# Os04g0376500 (Eukaryotic translation initiation factor 3 subunit H), Oryza sativa

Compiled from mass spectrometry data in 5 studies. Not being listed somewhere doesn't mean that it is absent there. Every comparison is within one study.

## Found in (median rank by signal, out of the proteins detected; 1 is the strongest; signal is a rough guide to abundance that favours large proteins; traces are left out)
- shoot (Oryza sativa with Rhizoctonia solani): #800 of 4300 (1 study)
- seed: #950 of 6000 (1 study)
- shoot: #860 of 4300 (1 study)
- leaf: #1400 of 7700 (4 studies, 1300 to 4400)

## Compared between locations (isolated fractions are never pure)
- Oryza sativa | seed vs leaf | 1.7-fold higher (n=3)